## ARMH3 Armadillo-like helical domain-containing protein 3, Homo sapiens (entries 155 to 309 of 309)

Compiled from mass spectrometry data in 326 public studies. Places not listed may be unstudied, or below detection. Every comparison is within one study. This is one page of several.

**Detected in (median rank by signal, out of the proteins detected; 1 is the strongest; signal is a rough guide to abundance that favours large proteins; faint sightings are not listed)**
- VCaP cells  rank 4100 of 7100 (1 study)
- iPSC-derived endothelial cells  rank 4000 of 6700 (1 study)
- Ramos cells  rank 4000 of 6700 (2 studies, 3600 to 4400)
- intestinal organoid monolayers (Homo sapiens with microbial community)  rank 3900 of 6300 (1 study)
- kidney  rank 3900 of 6400 (1 study)
- A549-ACE2 cells  rank 3700 of 5700 (1 study)
- SKOV3-IP1 cells  rank 3900 of 6300 (1 study)
- enteroids  rank 3900 of 6300 (1 study)
- fibroblasts (Homo sapiens with Murine respirovirus)  rank 4200 of 7300 (1 study)
- bronchial epithelial cells (Homo sapiens with Severe acute respiratory syndrome coronavirus 2)  rank 3600 of 5400 (1 study)
- bronchial epithelial cells  rank 3600 of 5500 (1 study)
- bronchial epithelial cells (Homo sapiens with Severe acute respiratory syndrome-related coronavirus)  rank 3600 of 5400 (1 study)
- HEK293T cells  rank 4300 of 7700 (12 studies, middle half 3100 to 4900)
- ARPE-19 cells  rank 4500 of 8300 (1 study)
- A549 cells  rank 4200 of 7300 (13 studies, middle half 3700 to 5100)
- myocardium  rank 3800 of 6000 (1 study)
- K029A cells  rank 4000 of 6600 (1 study)
- HFFF-TERT fibroblasts (Homo sapiens with Human betaherpesvirus 5)  rank 4400 of 7800 (1 study)
- KBM-7 cells  rank 4300 of 7500 (1 study)
- MCF-7 cells  rank 4100 of 7000 (14 studies, middle half 3000 to 4700)
- DU145 cells  rank 3900 of 6000 (1 study)
- HEK293 cells  rank 4400 of 7700 (13 studies, middle half 3700 to 4700)
- MCF10A cells  rank 4300 of 7300 (4 studies, 3600 to 5400)
- Huh7 cells  rank 4300 of 7600 (5 studies, 3300 to 6700)
- NCI-H1975 cells  rank 4500 of 7900 (1 study)
- telencephalic organoids  rank 3800 of 5900 (1 study)
- pericytes (Homo sapiens with Severe acute respiratory syndrome coronavirus 2)  rank 4000 of 6500 (1 study)
- stem cell-derived cerebral organoids  rank 3700 of 5600 (1 study)
- pancreatic neuroendocrine neoplasm  rank 4200 of 7000 (1 study)
- MEL202 R625G-DEG cells  rank 4500 of 7900 (1 study)
- SK-MEL-2 cells  rank 4600 of 8000 (1 study)
- LNCaP cells  rank 4200 of 6700 (3 studies, 4100 to 4600)
- medulloblastoma  rank 4300 of 7200 (1 study)
- Calu-3 cells (Homo sapiens with Severe acute respiratory syndrome coronavirus 2)  rank 4400 of 7400 (2 studies, 4100 to 4700)
- A549 cells (Homo sapiens with Simian adenovirus Y25 with Severe acute respiratory syndrome coronavirus 2)  rank 4100 of 6400 (1 study)
- trophectoderm-like cells  rank 4800 of 8600 (1 study)
- A549 cells (Homo sapiens with Human adenovirus C serotype 5)  rank 3800 of 5600 (1 study)
- pancreatic tumor  rank 4700 of 8200 (2 studies, 4200 to 5100)
- colorectal tumor  rank 5100 of 10000 (1 study)
- HCT116 cells  rank 4500 of 7600 (8 studies, middle half 2900 to 5300)
- jejunal enterocytes  rank 4000 of 6200 (1 study)
- GP2d cells  rank 4100 of 6200 (1 study)
- peripheral blood leukemia cells  rank 3900 of 5600 (1 study)
- BT-20 cells  rank 4600 of 8100 (1 study)
- A375 cells  rank 4100 of 6200 (5 studies, 2500 to 5500)
- Caco-2 cells (Homo sapiens with Severe acute respiratory syndrome coronavirus 2)  rank 4200 of 6300 (2 studies, 3600 to 4700)
- A673 cells  rank 4200 of 6300 (1 study)
- ovarian tumor  rank 5000 of 8900 (1 study)
- cultured adipocytes  rank 4100 of 6000 (1 study)
- SK-MEL-28 cells  rank 5500 of 11000 (1 study)
- NCI-H929 cells  rank 4900 of 8500 (1 study)
- IMR-90 cells  rank 4600 of 7500 (1 study)
- SW480 cells  rank 4800 of 8200 (4 studies, 4100 to 5800)
- SEM cells  rank 4800 of 8100 (1 study)
- T-REx-293 cells  rank 4500 of 7100 (2 studies, 3300 to 5600)
- 1321N1 cells  rank 5500 of 11000 (1 study)
- colon goblet cells  rank 4400 of 6800 (1 study)
- iPSC-derived astrocytes  rank 4400 of 6900 (2 studies, 4300 to 4600)
- H441 cells  rank 4700 of 7700 (2 studies, 4500 to 4900)
- glioma stem cells  rank 4900 of 8500 (2 studies, 4300 to 5600)
- jejunal mucosa  rank 4300 of 6400 (1 study)
- CD8+ CAR-T cells  rank 4300 of 6400 (1 study)
- SW620 cells  rank 4600 of 7200 (2 studies, 4500 to 4700)
- HT-1080 cells  rank 4900 of 8200 (1 study)
- SK-MEL-147 cells  rank 4800 of 8000 (1 study)
- leukemic stem/progenitor cells  rank 4800 of 7800 (1 study)
- Jurkat cells  rank 4700 of 7600 (4 studies, 4400 to 5900)
- A431 cells  rank 4800 of 8000 (2 studies, 4600 to 5000)
- KM12C cells  rank 4400 of 6800 (1 study)
- NCI-H2030 cells  rank 4300 of 6200 (1 study)
- retinal pigment epithelium  rank 4600 of 7100 (1 study)
- EBC-1 cells  rank 4500 of 7100 (1 study)
- transplanted colon organoids  rank 4500 of 6700 (1 study)
- TT cells  rank 4900 of 8100 (1 study)
- midbrain organoids  rank 4300 of 6300 (1 study)
- cultured cancer cells  rank 5000 of 8300 (1 study)
- MIA PaCa-2 cells  rank 4600 of 7000 (3 studies, 4400 to 5500)
- OECM-1 cells  rank 4500 of 6700 (1 study)
- HFFF2 cells (Homo sapiens with Human betaherpesvirus 5)  rank 4600 of 6800 (1 study)
- OVCAR-8 cells  rank 4600 of 6600 (1 study)
- colon organoids  rank 4600 of 6800 (1 study)
- NB1 cells  rank 5100 of 8300 (2 studies, 4400 to 5800)
- pancreatic islets  rank 4700 of 6900 (1 study)
- SH-SY5Y cells  rank 5400 of 8900 (4 studies, 3800 to 5700)
- renal proximal tubular epithelial cells (Homo sapiens with BK polyomavirus)  rank 4900 of 7500 (1 study)
- HFFF2 cells  rank 4700 of 6700 (1 study)
- renal proximal tubular epithelial cells  rank 4900 of 7500 (1 study)
- OCI-Ly1 cells  rank 5100 of 7900 (1 study)
- embryonic stem cells  rank 5400 of 9000 (3 studies, 4900 to 5900)
- SW1990 cells  rank 4800 of 7000 (1 study)
- iPSC-derived macrophages  rank 5500 of 9100 (1 study)
- HUVEC  rank 5000 of 7500 (2 studies, 4100 to 5800)
- gastric cancer cell lines  rank 5000 of 7500 (1 study)
- mobilized peripheral blood CD34+ cells  rank 5300 of 8300 (1 study)
- MV4-11 cells  rank 4900 of 7400 (3 studies, 4300 to 5100)
- cerebral organoids  rank 5100 of 7700 (2 studies, 4900 to 5200)
- urothelial cells  rank 5000 of 7500 (1 study)
- HT-29 cells  rank 5600 of 9100 (3 studies, 4700 to 5900)
- BLM cells  rank 5100 of 7700 (1 study)
- urothelial cells (Homo sapiens with BK polyomavirus)  rank 5100 of 7500 (1 study)
- prostate cancer cells  rank 5800 of 9600 (1 study)
- embryoid bodies  rank 5800 of 9500 (1 study)
- Caco-2 cells  rank 5100 of 7400 (1 study)
- DLD-1 cells  rank 5800 of 9300 (2 studies, 5400 to 6100)
- JJN-3 cells  rank 5500 of 8400 (1 study)
- SNU-C5 cells (Homo sapiens with Escherichia coli)  rank 5800 of 9100 (1 study)
- COR-L24 cells  rank 5700 of 8500 (1 study)
- SNU-C5 cells  rank 5500 of 8000 (1 study)
- KYSE-270 cells  rank 5600 of 8300 (1 study)
- head and neck squamous cell carcinoma tumor  rank 6000 of 9200 (1 study)
- cardiac endothelial cells  rank 5800 of 8400 (1 study)
- Merkel cell carcinoma xenograft tumor (Homo sapiens with Mus musculus)  rank 6700 of 11000 (1 study)
- Mast97 cells  rank 6100 of 8700 (1 study)
- iPSC-derived cardiomyocytes  rank 7600 of 11000 (1 study)

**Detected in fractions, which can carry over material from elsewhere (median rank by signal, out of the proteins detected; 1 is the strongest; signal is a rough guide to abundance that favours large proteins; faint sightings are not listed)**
- Huh7 cells, cytoplasm  rank 1500 of 5700 (1 study)

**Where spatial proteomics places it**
- cytosol  SGBS adipocytes, SGBS preadipocytes, iNeurons
- golgi apparatus  HEK293 cells

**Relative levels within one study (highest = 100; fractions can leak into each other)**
- T47D cells 100, MDA-MB-157 cells 70, MCF7 cells 69, HCC1419 cells 67, down to BT-20 cells 43
- MCF7 cells 100, LPS141 cells 73, NCI-H1975 cells 72, SK-MEL-2 cells 69, down to BLM cells 45
- PANC-1 cells 100, HPAC cells 79, SW1990 cells 34, MIA PaCa-2 cells 32, down to Panc 10.05 cells 22

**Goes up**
- SARS-CoV-2 infection (24 h) vs mock, in human Caco-2 cells: 1.4× (n=3)
- SARS-CoV-2 infection (24 h) vs mock, in human Calu-3 cells: 2.2× (n=3)
- PFN1 overexpression vs empty vector, in human NCI-H1299 lung adenocarcinoma cells: 2.7× (n=3)
- Ngn2-induced neurons (18 days) vs hiPSCs, in human hiPSC-derived Ngn2-induced neurons vs human hiPSCs: 2.4× (n=2)
- day 2 vs day 0 of neuronal differentiation, in H9 human embryonic stem cells differentiating into induced neurons by NGN2 induction: 1.7× (n=2)
- day 4 vs day 0 of neuronal differentiation, in H9 human embryonic stem cells differentiating into induced neurons by NGN2 induction: 1.9× (n=2)
- day 6 vs day 0 of neuronal differentiation, in H9 human embryonic stem cells differentiating into induced neurons by NGN2 induction: 1.8× (n=2)
- day 8 vs day 0 of neuronal differentiation, in H9 human embryonic stem cells differentiating into induced neurons by NGN2 induction: 1.5× (n=2); this study has 2 more such comparisons
- day 17 of differentiation vs day 0, in human induced pluripotent stem cells differentiated into keratinocytes in culture: 1.6× (n=5)
- day 3 of neuronal differentiation vs undifferentiated iPSCs, in human KOLF2.1J iPSCs differentiated into neurons in culture: 2.1× (n=5)
- day 7 of neuronal differentiation vs undifferentiated iPSCs, in human KOLF2.1J iPSCs differentiated into neurons in culture: 1.9× (n=5)
- day 10 of neuronal differentiation vs undifferentiated iPSCs, in human KOLF2.1J iPSCs differentiated into neurons in culture: 2.1× (n=5)
- day 14 of neuronal differentiation vs undifferentiated iPSCs, in human KOLF2.1J iPSCs differentiated into neurons in culture: 1.9× (n=5); this study has 2 more such comparisons
- day 13 of differentiation vs day 0 iPSCs, in human Ff-I01 iPSCs differentiated into hepatocyte-like cells in 2D culture: 1.3× (n=3)
- day 17 of differentiation vs day 0 iPSCs, in human Ff-I01 iPSCs differentiated into hepatocyte-like cells in 2D culture: 2.7× (n=2)
- day 21 of differentiation vs day 0 iPSCs, in human Ff-I01 iPSCs differentiated into hepatocyte-like cells in 2D culture: 2.6× (n=3)
- hepatocellular carcinoma tumor vs adjacent non-tumor tissue, in liver tissue from patients with hepatocellular carcinoma: 1.9× (n=124)
- day 15 of differentiation vs day 0, wild type, in human LUHMES cells differentiated towards neurons in culture: 5× (n=3)
- 100 nM crenolanib vs DMSO control, in extracellular vesicles secreted by human MOLM-14 acute myeloid leukemia cells: 1.3× (n=3)
- day 8 vs day 0 of neuronal induction, 2D culture, in human ReNcell neural stem cells differentiated into neurons: 1.3× (n=2)

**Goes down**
- conversion into adipocyte-like cells vs non-converted fibroblasts, in normal human dermal fibroblasts cultured in vitro: 2.4× (n=6)
- indisulam (24 h) vs DMSO, in human HCT116 cells: 2× (n=6)
- long-term estrogen-deprived (LTED) vs parental, both serum-starved and unstimulated, in human MCF7 breast cancer cells: 1.6× (n=3)
- long-term estrogen deprivation vs parental regular medium, in human MCF7 breast cancer cells: 1.6× (n=3)
- CPSF6 knockdown vs non-silencing control, both at 37 °C, in human U-2 OS osteosarcoma cells: quantified only in control 37 °C (n=4)
- 32 °C vs 37 °C in non-silencing control cells, in human U-2 OS osteosarcoma cells: quantified only in control 37 °C (n=4)
- 39 °C vs 37 °C in non-silencing control cells, in human U-2 OS osteosarcoma cells: quantified only in control 37 °C (n=4)

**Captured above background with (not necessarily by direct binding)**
- active ARL5A (Q70L) bait vs BioID2 alone, in NeutrAvidin pull-downs of biotinylated proteins from human HEK293T cells expressing mitochondria-targeted BioID2 fusions: 25× (n=3)
- active ARL5B (Q70L) bait vs BioID2 alone, in NeutrAvidin pull-downs of biotinylated proteins from human HEK293T cells expressing mitochondria-targeted BioID2 fusions: 42× (n=3)
- PRICKLE3 miniTurboID vs miniTurboID alone, in streptavidin pull-downs of biotinylated proteins from human HEK293 T-REx cells expressing miniTurboID-V5: 4× (n=5)
- Flag-UBL3 pull-down vs Flag empty vector, in anti-FLAG pull-downs from human MDA-MB-231 cells: quantified only in Flag-UBL3 (n=3)
- Flag-UBL3 pull-down vs Flag-UBL3 C113/114A mutant pull-down, in anti-FLAG pull-downs from human MDA-MB-231 cells: quantified only in Flag-UBL3 (n=3)

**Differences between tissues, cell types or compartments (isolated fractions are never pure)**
- nucleus vs cytosol, resting cells, in Homo sapiens CD4+ T cells: 3.5× lower (n=3)
- membrane/organelle fraction vs cytosol, resting cells, in Homo sapiens CD4+ T cells: 2.3× lower (n=3)
- 30,000 g pellet vs 10,000 g pellet, in extracellular vesicles from conditioned medium of human Jurkat cells: 3× higher (n=3)